Title: Polar metabolites in serum of people with non-alcoholic fatty liver disease without type 2 diabetes

Serum was collected from participants in a European registry of patients with non-alcoholic fatty liver disease (NAFLD), covering the full range from simple fat accumulation in the liver to inflammation (steatohepatitis) and fibrosis. This set covers patients without type 2 diabetes, a condition closely linked to NAFLD. Small polar metabolites were extracted with methanol, chemically derivatized (methoximation and trimethylsilylation) and measured by gas chromatography with high-resolution mass spectrometry.

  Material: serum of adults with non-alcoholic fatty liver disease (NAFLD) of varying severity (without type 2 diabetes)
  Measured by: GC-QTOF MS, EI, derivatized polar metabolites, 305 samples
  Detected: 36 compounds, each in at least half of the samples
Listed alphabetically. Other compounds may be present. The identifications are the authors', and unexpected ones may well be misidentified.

  2-Hydroxybutyric acid
  3-Hydroxybenzoic acid
  3-Hydroxybutyric acid
  5-Hydroxyindole-3-acetic acid
  Alanine
  Arachidonic acid
  Asparagine
  Aspartic acid
  Cholesterol
  Citric acid
  Decanoic acid
  Fructose
  Fumaric acid
  Glutamic acid
  Glutamine
  Glycerol 3-phosphate
  Glycine
  Indole-3-lactic acid
  Indole-3-propionic acid
  Isoleucine
  Lactic acid
  Leucine
  Linoleic acid
  Lysine
  Malic acid
  Methionine
  Oleic acid
  Palmitic acid
  Phenylalanine
  Proline
  Serine
  Stearic acid
  Succinic acid
  Threonine
  Tyrosine
  Valine

The panel covers circulating metabolites: amino acids, TCA cycle intermediates such as citric, malic, fumaric and succinic acid, lactate, the ketone body 3-hydroxybutyric acid, free fatty acids and cholesterol. It also includes 2-hydroxybutyric acid, a marker of insulin resistance, and tryptophan derivatives such as indole-3-propionic acid, which is made by gut bacteria.